# Proteins in extracellular vesicles released by human cerebral organoids (1 to 210 of 1265)

Cerebral organoids are three-dimensional tissues grown from human pluripotent stem cells that self-organise into layered, brain-like structures. Here the exosomes (small extracellular vesicles) they released into the culture medium were collected at several points during neuronal differentiation, and their proteins were identified and measured by isobaric-tag mass spectrometry. This page combines the vesicles from all stages.

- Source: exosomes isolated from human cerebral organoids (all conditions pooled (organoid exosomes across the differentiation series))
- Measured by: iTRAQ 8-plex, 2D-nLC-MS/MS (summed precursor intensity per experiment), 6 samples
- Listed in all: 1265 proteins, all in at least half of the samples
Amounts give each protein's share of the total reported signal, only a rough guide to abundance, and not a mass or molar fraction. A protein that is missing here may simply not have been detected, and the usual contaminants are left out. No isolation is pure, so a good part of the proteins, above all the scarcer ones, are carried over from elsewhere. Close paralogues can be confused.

rank	gene_name	description	abundance (ppm)	known_location
1	ACTG1	Actin, cytoplasmic 2	38000	cytoplasm and cytoskeleton
2	GSN	Gelsolin	25000	cytoplasm and cytoskeleton
3	PTN	Pleiotrophin	25000	secreted
4	TUBA1A/TUBA3D/TUBA3C/…	Tubulin alpha-1A chain	24000	cytoplasm and cytoskeleton
5	APOE	Apolipoprotein E	23000	secreted and extracellular space
6	CLU	Clusterin	23000	secreted and cytoplasm
7	GPC2	Glypican-2	23000	cell membrane and secreted
8	TUBB2A	Tubulin beta-2A chain	23000	cytoplasm and cytoskeleton
9	BASP1	Brain acid soluble protein 1	23000	cell membrane and cell projection
10	CNTN2	Contactin-2	21000	cell membrane
11	H2BC13/H2BC14/H2BC15/…	Histone H2B type 1-L	20000	nucleus and chromosome
12	H4C1	Histone H4	18000	nucleus and chromosome
13	AGRN	Agrin	18000	secreted and extracellular space
14	LGALS3BP	Galectin-3-binding protein	15000	secreted and extracellular space
15	C4A	Complement C4-A	15000	secreted and synapse
16	SPOCK2	Testican-2	14000	secreted and extracellular space
17	C3	Complement C3	12000	secreted and cell surface
18	FBLN1	Fibulin-1	12000	secreted and extracellular space
19	FN1	Fibronectin	11000	secreted and extracellular space
20	GAPDH	Glyceraldehyde-3-phosphate dehydrogenase	10000	cytoplasm and cytosol
21	CFI	Complement factor I	10000	secreted and extracellular space
22	COL1A2	Collagen alpha-2(I) chain	9100	secreted and extracellular space
23	H2AZ2/H2AZ1	Histone H2A.V	8900	nucleus and chromosome
24	NCAM1	Neural cell adhesion molecule 1	8700	cell membrane and secreted
25	RABGAP1	Rab GTPase-activating protein 1	8500	cytoplasm and cytosol
26	H3C1/H3-4/H3-5	Histone H3.1	8200	nucleus and chromosome
27	PKM	Pyruvate kinase PKM	7800	cytoplasm and nucleus
28	MARCKS	Myristoylated alanine-rich C-kinase substrate	7400	cell membrane and cytoplasm
29	C1R	Complement C1r subcomponent	7400	secreted and cell surface
30	GAP43	Neuromodulin	7200	cell membrane and cell projection
31	H1-5	Histone H1.5	7100	nucleus and chromosome
32	CALM3/CALM2/CALM1	Calmodulin-3	7000	cytoplasm and cytoskeleton
33	HSPA8	Heat shock cognate 71 kDa protein	7000	cytoplasm and melanosome
34	ENO1	Alpha-enolase	6600	cytoplasm and cell membrane
35	ATP1A3	Sodium/potassium-transporting ATPase subunit alpha-3	6600	cell membrane
36	VIM	Vimentin	6300	cytoplasm and cytoskeleton
37	CAT	Catalase	6200	peroxisome
38	SPON1	Spondin-1	6000	secreted and extracellular space
39	TNC	Tenascin	5700	secreted and extracellular space
40	HSPG2	Basement membrane-specific heparan sulfate proteoglycan core protein	5600	secreted and extracellular space
41	CFL1	Cofilin-1	5200	nucleus and cytoplasm
42	MASP1	Mannan-binding lectin serine protease 1	5100	secreted
43	EEF1A1P5/EEF1A1	Putative elongation factor 1-alpha-like 3	5000	cytoplasm
44	OLFM1	Noelin	5000	secreted and synapse
45	DPYSL2	Dihydropyrimidinase-related protein 2	4900	cytoplasm and cytosol
46	YWHAQ	14-3-3 protein theta	4900	cytoplasm
47	MMP2	72 kDa type IV collagenase	4900	secreted and extracellular space
48	HSP90AA1	Heat shock protein HSP 90-alpha	4600	nucleus and cytoplasm
49	GPC1	Glypican-1	4400	cell membrane and endosome
50	AHCY	Adenosylhomocysteinase	4400	cytoplasm and melanosome
51	CFB	Complement factor B	4300	secreted and cell surface
52	GNB1	Guanine nucleotide-binding protein G(I)/G(S)/G(T) subunit beta-1	4300	
53	MDK	Midkine	4000	secreted
54	NPM1	Nucleophosmin	3900	nucleus and nucleolus
55	VCP	Transitional endoplasmic reticulum ATPase	3800	cytoplasm and cytosol
56	CLSTN1	Calsyntenin-1	3700	postsynaptic cell membrane and endoplasmic reticulum
57	DPYSL3	Dihydropyrimidinase-related protein 3	3600	cytoplasm and cell projection
58	ATP5F1A	ATP synthase F(1) complex subunit alpha, mitochondrial	3400	mitochondrion and cell membrane
59	TUBB4B	Tubulin beta-4B chain	3400	cytoplasm and cytoskeleton
60	CLEC3B	Tetranectin	3400	secreted
61	GNAO1	Guanine nucleotide-binding protein G(o) subunit alpha	3300	cell membrane and membrane
62	HSPD1	60 kDa heat shock protein, mitochondrial	3300	mitochondrion
63	HSP90AB1	Heat shock protein HSP 90-beta	3200	cytoplasm and melanosome
64	GPM6A	Neuronal membrane glycoprotein M6-a	3200	cell membrane and cell projection
65	CRMP1	Dihydropyrimidinase-related protein 1	3100	cytoplasm and cytoskeleton
66	AEBP1	Adipocyte enhancer-binding protein 1	3100	secreted and cytoplasm
67	GPC4	Glypican-4	3000	cell membrane and secreted
68	UBA1	Ubiquitin-like modifier-activating enzyme 1	2900	cytoplasm and mitochondrion
69	ANXA5	Annexin A5	2900	
70	PGK1	Phosphoglycerate kinase 1	2900	cytoplasm and cytosol
71	PPIA	Peptidyl-prolyl cis-trans isomerase A	2800	cytoplasm and secreted
72	PLTP	Phospholipid transfer protein	2800	secreted and nucleus
73	CLTC	Clathrin heavy chain 1	2800	cytoplasmic vesicle membrane and membrane
74	MAP1B	Microtubule-associated protein 1B	2800	cytoplasm and cytoskeleton
75	H2AC14/H2AC12/H2AJ/…	Histone H2A type 1-J	2700	nucleus and chromosome
76	HTRA1	Serine protease HTRA1	2700	cell membrane and secreted
77	YWHAZ	14-3-3 protein zeta/delta	2700	cytoplasm and melanosome
78	COL1A1	Collagen alpha-1(I) chain	2700	secreted and extracellular space
79	CD81	CD81 antigen	2700	cell membrane and basolateral cell membrane
80	NCL	Nucleolin	2600	nucleus and nucleolus
81	ALDH1A1	Aldehyde dehydrogenase 1A1	2500	cytoplasm and cytosol
82	DYNC1H1	Cytoplasmic dynein 1 heavy chain 1	2500	cytoplasm and cytoskeleton
83	KRT8	Keratin, type II cytoskeletal 8	2500	cytoplasm and nucleus
84	APP	Amyloid-beta precursor protein	2500	cell membrane and membrane
85	PYGL	Glycogen phosphorylase, liver form	2400	cytoplasm and cytosol
86	TUBB3	Tubulin beta-3 chain	2400	cytoplasm and cytoskeleton
87	ALDH2	Aldehyde dehydrogenase, mitochondrial	2400	mitochondrion
88	SERPINF1	Pigment epithelium-derived factor	2300	secreted and melanosome
89	EFEMP1	EGF-containing fibulin-like extracellular matrix protein 1	2300	secreted and extracellular space
90	COL3A1	Collagen alpha-1(III) chain	2300	secreted and extracellular space
91	SDCBP	Syntenin-1	2200	cell junction and focal adhesion
92	CNTN1	Contactin-1	2200	cell membrane
93	TUBB	Tubulin beta chain	2200	cytoplasm and cytoskeleton
94	CBLN1	Cerebellin-1	2100	secreted and postsynaptic cell membrane
95	IGFBPL1	Insulin-like growth factor-binding protein-like 1	2100	secreted
96	EEF2	Elongation factor 2	2100	cytoplasm and nucleus
97	SERPINE2	Glia-derived nexin	2100	secreted and extracellular space
98	HMGB1/HMGB1P1	High mobility group protein B1	2000	nucleus and chromosome
99	YWHAE	14-3-3 protein epsilon	2000	nucleus and cytoplasm
100	SMOC1	SPARC-related modular calcium-binding protein 1	1900	secreted and extracellular space
101	C1QTNF5	Complement C1q tumor necrosis factor-related protein 5	1900	secreted
102	FASN	Fatty acid synthase	1900	cytoplasm and melanosome
103	THBS2	Thrombospondin-2	1900	
104	HSPA5	Endoplasmic reticulum chaperone BiP	1900	endoplasmic reticulum and melanosome
105	DCC	Netrin receptor DCC	1800	membrane
106	UCHL1	Ubiquitin carboxyl-terminal hydrolase isozyme L1	1800	cytoplasm and endoplasmic reticulum
107	RELN	Reelin	1800	secreted and extracellular space
108	MARCKSL1	MARCKS-related protein	1800	cytoplasm and cytoskeleton
109	VAT1	Synaptic vesicle membrane protein VAT-1 homolog	1700	cytoplasm and mitochondrion
110	GLG1	Golgi apparatus protein 1	1700	Golgi and cytoplasm
111	COL6A2	Collagen alpha-2(VI) chain	1700	secreted and extracellular space
112	PRDX5	Peroxiredoxin-5, mitochondrial	1600	mitochondrion and cytoplasm
113	LRP1	Prolow-density lipoprotein receptor-related protein 1	1600	cell membrane and membrane
114	FSCN1	Fascin	1600	cytoplasm and cytosol
115	GDI1	Rab GDP dissociation inhibitor alpha	1600	cytoplasm and Golgi
116	THSD7A	Thrombospondin type-1 domain-containing protein 7A	1600	cell membrane and cell projection
117	GPC3	Glypican-3	1600	cell membrane
118	CKB	Creatine kinase B-type	1600	cytoplasm and cytosol
119	ALDOA	Fructose-bisphosphate aldolase A	1600	cytoplasm and myofibril
120	PTPRF	Receptor-type tyrosine-protein phosphatase F	1500	membrane
121	PCCB	Propionyl-CoA carboxylase beta chain, mitochondrial	1500	mitochondrion
122	TIMP2	Metalloproteinase inhibitor 2	1500	secreted
123	PSAP	Prosaposin	1500	lysosome and secreted
124	PRDX2	Peroxiredoxin-2	1500	cytoplasm
125	NFASC	Neurofascin	1400	cell membrane and cell junction
126	FBLN2	Fibulin-2	1400	secreted and extracellular space
127	TPI1	Triosephosphate isomerase	1400	cytoplasm
128	COL6A1	Collagen alpha-1(VI) chain	1400	secreted and extracellular space
129	ATP1B1	Sodium/potassium-transporting ATPase subunit beta-1	1400	cell membrane and apical cell membrane
130	FRZB	Secreted frizzled-related protein 3	1400	secreted
131	ADAMTS20	A disintegrin and metalloproteinase with thrombospondin motifs 20	1400	secreted and extracellular space
132	SFRP2	Secreted frizzled-related protein 2	1300	secreted
133	H2BC21/H2BC3/H2BC17/…	Histone H2B type 2-E	1300	nucleus and chromosome
134	YWHAG	14-3-3 protein gamma	1300	cytoplasm and cytosol
135	FAT3	Protocadherin Fat 3	1300	membrane
136	FBLN5	Fibulin-5	1300	secreted and extracellular space
137	NRXN1	Neurexin-1	1300	presynaptic cell membrane
138	CFH	Complement factor H	1300	secreted
139	IGLL5/IGLC1	Immunoglobulin lambda-like polypeptide 5	1300	secreted
140	NRXN2	Neurexin-2	1300	presynaptic cell membrane
141	RAN	GTP-binding nuclear protein Ran	1300	nucleus and cytoplasm
142	CPXM1	Probable carboxypeptidase X1	1300	secreted
143	ATP5F1B	ATP synthase F(1) complex subunit beta, mitochondrial	1200	mitochondrion
144	DPYSL5	Dihydropyrimidinase-related protein 5	1200	cytoplasm
145	STXBP1	Syntaxin-binding protein 1	1200	cytoplasm and cytosol
146	PAICS	Bifunctional phosphoribosylaminoimidazole carboxylase/phosphoribosylaminoimidazole succinocarboxamide synthetase	1200	
147	OLFM2	Noelin-2	1200	secreted and synapse
148	IGFBP2	Insulin-like growth factor-binding protein 2	1200	secreted
149	PROS1	Vitamin K-dependent protein S	1200	secreted
150	FLNA	Filamin-A	1200	cytoplasm and cell cortex
151	PTPRS	Receptor-type tyrosine-protein phosphatase S	1100	cell membrane and cell projection
152	BTBD17	BTB/POZ domain-containing protein 17	1100	secreted
153	NDNF	Protein NDNF	1100	secreted
154	S100A12	Protein S100-A12	1100	secreted and cytoplasm
155	HNRNPC	Heterogeneous nuclear ribonucleoproteins C1/C2	1000	nucleus
156	SPTAN1	Spectrin alpha chain, non-erythrocytic 1	1000	cytoplasm and cytoskeleton
157	PGD	6-phosphogluconate dehydrogenase, decarboxylating	1000	cytoplasm
158	ENO2	Gamma-enolase	1000	cytoplasm and cell membrane
159	HSPA1B/HSPA1A	Heat shock 70 kDa protein 1B	990	cytoplasm and cytoskeleton
160	LDHB	L-lactate dehydrogenase B chain	990	cytoplasm and mitochondrion
161	PRDX1	Peroxiredoxin-1	990	cytoplasm and melanosome
162	C1S	Complement C1s subcomponent	990	secreted and cell surface
163	GNB2	Guanine nucleotide-binding protein G(I)/G(S)/G(T) subunit beta-2	970	cytoplasm and perinuclear region
164	GNG2	Guanine nucleotide-binding protein G(I)/G(S)/G(O) subunit gamma-2	960	cell membrane
165	HMGB2	High mobility group protein B2	940	nucleus and chromosome
166	ARF1/ARF3	ADP-ribosylation factor 1	940	Golgi and synapse
167	PPIB	Peptidyl-prolyl cis-trans isomerase B	940	virion and endoplasmic reticulum
168	LTBP4	Latent-transforming growth factor beta-binding protein 4	920	secreted and extracellular space
169	GFAP	Glial fibrillary acidic protein	920	cytoplasm
170	SAA4	Serum amyloid A-4 protein	900	secreted
171	CPE	Carboxypeptidase E	890	cytoplasmic vesicle and secretory vesicle
172	EXT1	Exostosin-1	880	Golgi and endoplasmic reticulum
173	CNTNAP2	Contactin-associated protein-like 2	870	membrane and cell projection
174	PLOD1	Procollagen-lysine,2-oxoglutarate 5-dioxygenase 1	870	rough endoplasmic reticulum membrane
175	PSMA5	Proteasome subunit alpha type-5	860	cytoplasm and nucleus
176	COL4A1/COL4A5	Collagen alpha-1(IV) chain	850	secreted and extracellular space
177	PFN1	Profilin-1	840	cytoplasm and cytoskeleton
178	DCN	Decorin	830	secreted and extracellular space
179	CAND1	Cullin-associated NEDD8-dissociated protein 1	820	cytoplasm and nucleus
180	MYH10	Myosin-10	820	cell projection and lamellipodium
181	SCG2	Secretogranin-2	820	secreted
182	PHB1	Prohibitin 1	810	mitochondrion and nucleus
183	COL4A2	Collagen alpha-2(IV) chain	810	secreted and extracellular space
184	LOXL3	Lysyl oxidase homolog 3	800	secreted and extracellular space
185	RPS27A/UBA52/UBB/…	Ubiquitin-ribosomal protein eS31 fusion protein	800	cytoplasm and nucleus
186	GSTP1	Glutathione S-transferase P	800	cytoplasm and mitochondrion
187	GNAI2	Guanine nucleotide-binding protein G(i) subunit alpha-2	800	cytoplasm and cytoskeleton
188	ANXA6	Annexin A6	790	cytoplasm and melanosome
189	CRABP1	Cellular retinoic acid-binding protein 1	790	cytoplasm
190	TUBA1B	Tubulin alpha-1B chain	790	cytoplasm and cytoskeleton
191	EZR	Ezrin	780	apical cell membrane and cell projection
192	FGFBP3	Fibroblast growth factor-binding protein 3	770	secreted
193	DNAJB11	DnaJ homolog subfamily B member 11	770	endoplasmic reticulum
194	GPM6B	Neuronal membrane glycoprotein M6-b	770	cell membrane
195	SPTBN1	Spectrin beta chain, non-erythrocytic 1	750	cytoplasm and cytoskeleton
196	CPS1	Carbamoyl-phosphate synthase [ammonia], mitochondrial	750	mitochondrion and nucleus
197	SCUBE1	Signal peptide, CUB and EGF-like domain-containing protein 1	740	secreted and cell membrane
198	NEO1	Neogenin	740	cell membrane
199	SERPINH1	Serpin H1	740	endoplasmic reticulum
200	CD9	CD9 antigen	720	cell membrane and membrane
201	KATNAL2	Katanin p60 ATPase-containing subunit A-like 2	710	cytoplasm and cytoskeleton
202	RTN1	Reticulon-1	700	endoplasmic reticulum and Golgi
203	IDH1	Isocitrate dehydrogenase [NADP] cytoplasmic	700	cytoplasm and cytosol
204	TUBB8	Tubulin beta-8 chain	690	cytoplasm and cytoskeleton
205	CCT2	T-complex protein 1 subunit beta	680	cytoplasm
206	PDIA3	Protein disulfide-isomerase A3	680	endoplasmic reticulum and melanosome
207	NELL2	Protein kinase C-binding protein NELL2	680	secreted
208	HMCN1	Hemicentin-1	670	secreted and extracellular space
209	COL6A3	Collagen alpha-3(VI) chain	660	secreted and extracellular space
210	PCOLCE	Procollagen C-endopeptidase enhancer 1	660	secreted

Cytoskeletal proteins (actin, alpha- and beta-tubulin), histones and glycolytic enzymes such as GAPDH, pyruvate kinase and enolase rank high, as is common in vesicle preparations. Neural and developing-brain markers are also prominent, including pleiotrophin, BASP1, contactin-2, NCAM1, neuromodulin (GAP43) and MARCKS. Secreted and extracellular-matrix proteins (apolipoprotein E, clusterin, agrin, fibronectin, complement components) are abundant, so the preparation probably also holds soluble proteins from the conditioned medium and is not purely vesicle cargo. The six measurements are three biological replicates, each analysed twice, not six independent samples.